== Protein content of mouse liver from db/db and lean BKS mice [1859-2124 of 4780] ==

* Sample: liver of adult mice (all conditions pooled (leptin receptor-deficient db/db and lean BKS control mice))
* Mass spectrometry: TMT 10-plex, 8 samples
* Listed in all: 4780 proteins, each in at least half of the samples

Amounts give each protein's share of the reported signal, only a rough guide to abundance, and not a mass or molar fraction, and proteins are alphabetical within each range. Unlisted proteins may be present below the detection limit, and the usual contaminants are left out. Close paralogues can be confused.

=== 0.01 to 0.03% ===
Gene	Name
Aars2	Alanine--tRNA ligase, mitochondrial
Abca3	Phospholipid-transporting ATPase ABCA3
Abca8b	ABC-type organic anion transporter ABCA8B
Abcf3	ATP-binding cassette sub-family F member 3
Abhd15	Protein ABHD15
Abhd3	Phospholipase ABHD3
Ablim1	Actin-binding LIM protein 1
Acin1	Apoptotic chromatin condensation inducer in the nucleus
Acp6	Lysophosphatidic acid phosphatase type 6
Acsl4	Long-chain-fatty-acid--CoA ligase 4
Actl6a	Actin-like protein 6A
Adck5	Uncharacterized aarF domain-containing protein kinase 5
Adcy9	Adenylate cyclase type 9
Adsl	Adenylosuccinate lyase
Afg1l	AFG1-like ATPase
Amy2a5	Pancreatic alpha-amylase 2a5
Ankle2	Ankyrin repeat and LEM domain-containing protein 2
Ap2s1	AP-2 complex subunit sigma
Arf4	ADP-ribosylation factor 4
Arglu1	Arginine and glutamate-rich protein 1
Arhgap1	Rho GTPase-activating protein 1
Arhgap35	Rho GTPase-activating protein 35
Arhgef1	Rho guanine nucleotide exchange factor 1
Arih1	E3 ubiquitin-protein ligase ARIH1
Arl1	ADP-ribosylation factor-like protein 1
Arrb1	Beta-arrestin-1
Aspscr1	Tether containing UBX domain for GLUT4
Ate1	Arginyl-tRNA--protein transferase 1
Atg16l1	Autophagy-related protein 16-1
Atp5mf	ATP synthase F(0) complex subunit f, mitochondrial
Atp6v0a1	V-type proton ATPase 116 kDa subunit a 1
Atp6v0d1	V-type proton ATPase subunit d 1
Atp6v1e1	V-type proton ATPase subunit E 1
Atpaf2	ATP synthase mitochondrial F1 complex assembly factor 2
Atxn2l	Ataxin-2-like protein
Babam2	BRISC and BRCA1-A complex member 2
Bgn	Biglycan
Bin1	Myc box-dependent-interacting protein 1
Bnip1	Vesicle transport protein SEC20
Bub3	Mitotic checkpoint protein BUB3
C8b	Complement component C8 beta chain
C9	Complement component C9
Cacybp	Calcyclin-binding protein
Ccar1	Cell division cycle and apoptosis regulator protein 1
Ccar2	Cell cycle and apoptosis regulator protein 2
Ccdc25	Coiled-coil domain-containing protein 25
Ccdc90b	Coiled-coil domain-containing protein 90B, mitochondrial
Cd163	Scavenger receptor cysteine-rich type 1 protein M130
Cd2ap	CD2-associated protein
Chm	Rab proteins geranylgeranyltransferase component A 1
Ciao1	Probable cytosolic iron-sulfur protein assembly protein CIAO1
Clca3a1	Calcium-activated chloride channel regulator 3A-1
Clcc1	Chloride channel CLIC-like protein 1
Clic1	Chloride intracellular channel protein 1
Clta	Clathrin light chain A
Clu	Clusterin
Cmpk1	UMP-CMP kinase
Cmpk2	UMP-CMP kinase 2, mitochondrial
Cnbp	CCHC-type zinc finger nucleic acid binding protein
Col4a2	Collagen alpha-2(IV) chain
Cops3	COP9 signalosome complex subunit 3
Coq6	Ubiquinone biosynthesis monooxygenase COQ6, mitochondrial
Coro1a	Coronin-1A
Cox15	Heme A synthase COX15
Cox6b1	Cytochrome c oxidase subunit 6B1
Cox7a2l	Cytochrome c oxidase subunit 7A2-like, mitochondrial
Cr1l	Complement component receptor 1-like protein
Crat	Carnitine O-acetyltransferase
Creld1	Protein disulfide isomerase Creld1
Csrp2	Cysteine and glycine-rich protein 2
Ctsl	Procathepsin L
Cyb5b	Cytochrome b5 type B
Cycs	Cytochrome c, somatic
Cyp3a41a	Cytochrome P450 3A41
Dap3	Small ribosomal subunit protein mS29
Dcun1d1	DCN1-like protein 1
Ddost	Dolichyl-diphosphooligosaccharide--protein glycosyltransferase 48 kDa subunit
Ddx19a	ATP-dependent RNA helicase DDX19A
Denr	Density-regulated protein
Deptor	DEP domain-containing mTOR-interacting protein
Dnajb12	DnaJ homolog subfamily B member 12
Dnajc25	DnaJ homolog subfamily C member 25
Dsc2	Desmocollin-2
Dynll1	Dynein light chain 1, cytoplasmic
Efr3a	Protein EFR3 homolog A
Emc3	ER membrane protein complex subunit 3
Emc7	Endoplasmic reticulum membrane protein complex subunit 7
Ergic3	Endoplasmic reticulum-Golgi intermediate compartment protein 3
Erh	Enhancer of rudimentary homolog
Erp29	Endoplasmic reticulum resident protein 29
Esrp2	Epithelial splicing regulatory protein 2
Exoc7	Exocyst complex component 7
F9	Coagulation factor IX
Fads2	Acyl-CoA 6-desaturase
Fam162a	Protein FAM162A
Fam234a	Protein FAM234A
Farp1	FERM, ARHGEF and pleckstrin domain-containing protein 1
Fastkd2	FAST kinase domain-containing protein 2, mitochondrial
Fcho2	F-BAR domain only protein 2
Fdps	Farnesyl pyrophosphate synthase
Fmo2	Dimethylaniline monooxygenase [N-oxide-forming] 2
Fnbp1	Formin-binding protein 1
G3bp1	Ras GTPase-activating protein-binding protein 1
Galt	Galactose-1-phosphate uridylyltransferase
Ggct	Gamma-glutamylcyclotransferase
Gjb1	Gap junction beta-1 protein
Glyctk	Glycerate kinase
Gmppa	Mannose-1-phosphate guanylyltransferase regulatory subunit alpha
Gnpda1	Glucosamine-6-phosphate deaminase 1
Golga5	Golgin subfamily A member 5
Golph3	Golgi phosphoprotein 3
Gpx3	Glutathione peroxidase 3
Gyg1	Glycogenin-1
Hars2	Histidine--tRNA ligase, mitochondrial
Hnrnpa1	Heterogeneous nuclear ribonucleoprotein A1
Hnrnpc	Heterogeneous nuclear ribonucleoproteins C1/C2
Hsd3b5	NADPH-dependent 3-keto-steroid reductase Hsd3b5
Htra2	Serine protease HTRA2, mitochondrial
Ifih1	Interferon-induced helicase C domain-containing protein 1
Igfals	Insulin-like growth factor-binding protein complex acid labile subunit
Inf2	Inverted formin-2
Isca2	Iron-sulfur cluster assembly 2 homolog, mitochondrial
Itsn2	Intersectin-2
Kctd12	BTB/POZ domain-containing protein KCTD12
Kif1c	Kinesin-like protein KIF1C
L3hypdh	Trans-L-3-hydroxyproline dehydratase
Lama5	Laminin subunit alpha-5
Lamtor2	Ragulator complex protein LAMTOR2
Lancl2	LanC-like protein 2
Lgals8	Galectin-8
Lgals9	Galectin-9
Lifr	Leukemia inhibitory factor receptor
Lnpep	Leucyl-cystinyl aminopeptidase
Lpin2	Phosphatidate phosphatase LPIN2
Luc7l3	Luc7-like protein 3
Lypla2	Acyl-protein thioesterase 2
Lyrm4	LYR motif-containing protein 4
Lztfl1	Leucine zipper transcription factor-like protein 1
Maip1	m-AAA protease-interacting protein 1, mitochondrial
Mat2a	S-adenosylmethionine synthase isoform type-2
Mbl1	Mannose-binding protein A
Mcat	Malonyl-CoA-acyl carrier protein transacylase, mitochondrial
Mipep	Mitochondrial intermediate peptidase
Mocs3	Adenylyltransferase and sulfurtransferase MOCS3
Mrpl15	Large ribosomal subunit protein uL15m
Mrpl47	Large ribosomal subunit protein uL29m
Mrps21	Small ribosomal subunit protein bS21m
Mtdh	Protein LYRIC
Mthfs	5-formyltetrahydrofolate cyclo-ligase
Mtx1	Metaxin-1
Myo1d	Unconventional myosin-Id
Nadsyn1	Glutamine-dependent NAD(+) synthetase
Ndufab1	Acyl carrier protein, mitochondrial
Ndufc2	NADH dehydrogenase [ubiquinone] 1 subunit C2
Nid2	Nidogen-2
Nmral1	NmrA-like family domain-containing protein 1
Nos3	Nitric oxide synthase 3
Nostrin	Nostrin
Npc2	NPC intracellular cholesterol transporter 2
Nutf2	Nuclear transport factor 2
Odr4	Protein odr-4 homolog
Osgep	tRNA N6-adenosine threonylcarbamoyltransferase
Parl	Presenilin-associated rhomboid-like protein, mitochondrial
Pcmt1	Protein-L-isoaspartate(D-aspartate) O-methyltransferase
Pcna	Proliferating cell nuclear antigen
Pde12	2',5'-phosphodiesterase 12
Pdia6	Protein disulfide-isomerase A6
Pdlim1	PDZ and LIM domain protein 1
Pex3	Peroxisomal biogenesis factor 3
Pgam5	Serine/threonine-protein phosphatase PGAM5, mitochondrial
Pgm5	Phosphoglucomutase-like protein 5
Pgrmc1	Membrane-associated progesterone receptor component 1
Phkg2	Phosphorylase b kinase gamma catalytic chain, liver/testis isoform
Pik3c2a	Phosphatidylinositol 4-phosphate 3-kinase C2 domain-containing subunit alpha
Pik3r4	Phosphoinositide 3-kinase regulatory subunit 4
Pir	Pirin
Plin3	Perilipin-3
Pnn	Pinin
Ppm1a	Protein phosphatase 1A
Ppm1b	Protein phosphatase 1B
Ppm1f	Protein phosphatase 1F
Ppp3ca/Ppp3cb	Protein phosphatase 3 catalytic subunit alpha
Prpsap1	Phosphoribosyl pyrophosphate synthase-associated protein 1
Prune1	Exopolyphosphatase PRUNE1
Psip1	PC4 and SFRS1-interacting protein
Psma2	Proteasome subunit alpha type-2
Psmb1	Proteasome subunit beta type-1
Psmb4	Proteasome subunit beta type-4
Psmd7	26S proteasome non-ATPase regulatory subunit 7
Psme3	Proteasome activator complex subunit 3
Psme4	Proteasome activator complex subunit 4
Ptbp3	Polypyrimidine tract-binding protein 3
Ptgr2	Prostaglandin reductase 2
Ptpmt1	Phosphatidylglycerophosphatase and protein-tyrosine phosphatase 1
Purb	Transcriptional regulator protein Pur-beta
Rab12	Ras-related protein Rab-12
Rab9a	Ras-related protein Rab-9A
Rabep1	Rab GTPase-binding effector protein 1
Rabgap1	Rab GTPase-activating protein 1
Raly	RNA-binding protein Raly
Rap1a	Ras-related protein Rap-1A
Rcc1	Regulator of chromosome condensation
Rer1	Protein RER1
Rnf40	E3 ubiquitin-protein ligase BRE1B
Rpl14	Large ribosomal subunit protein eL14
Rpl27	Large ribosomal subunit protein eL27
Rpl27a	Large ribosomal subunit protein uL15
Rpl36	Large ribosomal subunit protein eL36
Rprd1b	Regulation of nuclear pre-mRNA domain-containing protein 1B
Rps26	Small ribosomal subunit protein eS26
Rps5	Small ribosomal subunit protein uS7
Rufy3	Protein RUFY3
S100a10	Protein S100-A10
Safb	Scaffold attachment factor B1
Sdsl	Serine dehydratase-like
Sel1l	Protein sel-1 homolog 1
Serpinf1	Pigment epithelium-derived factor
Serpinh1	Serpin H1
Setd3	Actin-histidine N-methyltransferase
Slc33a1	Acetyl-coenzyme A transporter 1
Slc35a3	UDP-N-acetylglucosamine transporter
Slc38a3	Sodium-coupled neutral amino acid transporter 3
Slc4a1	Band 3 anion transport protein
Slc7a2	Cationic amino acid transporter 2
Snrpa	U1 small nuclear ribonucleoprotein A
Snrpa1	U2 small nuclear ribonucleoprotein A'
Snu13	NHP2-like protein 1
Snx3	Sorting nexin-3
Soat2	Sterol O-acyltransferase 2
Son	Protein SON
Spryd4	SPRY domain-containing protein 4
Ssr4	Translocon-associated protein subunit delta
Stt3b	Dolichyl-diphosphooligosaccharide--protein glycosyltransferase subunit STT3B
Sub1	Activated RNA polymerase II transcriptional coactivator p15
Sult2a1	Sulfotransferase 2A1
Surf4	Surfeit locus protein 4
Svil	Supervillin
Synrg	Synergin gamma
Tars2	Threonine--tRNA ligase, mitochondrial
Tatdn1	Deoxyribonuclease TATDN1
Tbc1d15	TBC1 domain family member 15
Tgfbi	Transforming growth factor-beta-induced protein ig-h3
Tgoln1/Tgoln2	Trans-Golgi network integral membrane protein 1
Tinagl1	Tubulointerstitial nephritis antigen-like
Tmed9	Transmembrane emp24 domain-containing protein 9
Tmx3	Protein disulfide-isomerase TMX3
Tnpo3	Transportin-3
Trip4	Activating signal cointegrator 1
Trmt10c	tRNA methyltransferase 10 homolog C
Tsnax	Translin-associated protein X
Ttc19	Tetratricopeptide repeat protein 19, mitochondrial
Tuba4a	Tubulin alpha-4A chain
Tut7	Terminal uridylyltransferase 7
Txn2	Thioredoxin, mitochondrial
Uap1	UDP-N-acetylhexosamine pyrophosphorylase
Ube2m	NEDD8-conjugating enzyme Ubc12
Ube2z	Ubiquitin-conjugating enzyme E2 Z
Ubqln1	Ubiquilin-1
Ubxn1	UBX domain-containing protein 1
Ugt1a6	UDP-glucuronosyltransferase 1A6
Usp19	Ubiquitin carboxyl-terminal hydrolase 19
Vps26a	Vacuolar protein sorting-associated protein 26A
Vps33a	Vacuolar protein sorting-associated protein 33A
Wbp2	WW domain-binding protein 2
Wdfy1	WD repeat and FYVE domain-containing protein 1
Zfyve1	Zinc finger FYVE domain-containing protein 1